FGB, Fibrinogen beta chain in Equus caballus

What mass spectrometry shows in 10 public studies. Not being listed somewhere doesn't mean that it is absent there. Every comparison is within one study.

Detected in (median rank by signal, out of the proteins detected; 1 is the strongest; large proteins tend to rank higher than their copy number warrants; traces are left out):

blood plasma	rank 9 of 130 (1 study)
endometrium	rank 66 of 2000 (1 study)
dental pulp	rank 49 of 880 (1 study)
deep digital flexor tendon	rank 110 of 3900 (1 study)
articular cartilage	rank 100 of 3000 (1 study)
peritoneal fluid	rank 21 of 100 (1 study)
superficial digital flexor tendon	rank 180 of 4600 (1 study)
common digital extensor tendon	rank 170 of 3800 (1 study)
right atrium	rank 250 of 3900 (2 studies, 220 to 270)
right ventricle	rank 280 of 4600 (1 study)
left atrium	rank 280 of 3100 (3 studies, 270 to 390)
left ventricle	rank 390 of 3600 (2 studies, 330 to 450)

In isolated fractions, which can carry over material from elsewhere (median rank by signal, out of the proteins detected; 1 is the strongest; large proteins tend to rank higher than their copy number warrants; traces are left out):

blood plasma, depleted of abundant proteins	rank 8 of 930 (1 study)

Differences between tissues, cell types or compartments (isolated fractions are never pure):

deep digital flexor tendon vs common digital extensor tendon — Equus caballus — 2x higher (n=19)